Gallus gallus TRIM25, Tripartite motif containing 25

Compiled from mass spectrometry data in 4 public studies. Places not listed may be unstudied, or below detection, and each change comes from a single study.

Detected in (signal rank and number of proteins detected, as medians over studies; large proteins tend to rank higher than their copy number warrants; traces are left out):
- bursa of Fabricius (Gallus gallus with Reticuloendotheliosis virus); no. 1000 of 5600 (1 study)
- embryonic fibroblasts; no. 1400 of 2300 (1 study)
- liver; no. 2400 of 5300 (1 study)

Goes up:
- day 15 vs day 1 of chondrogenic culture [chondrogenic micromass cultures from chicken embryonic limb bud chondroprogenitor cells]: 2.4× (n=3)
- day 6 vs day 1 of chondrogenic culture [chondrogenic micromass cultures from chicken embryonic limb bud chondroprogenitor cells]: 2.2× (n=3)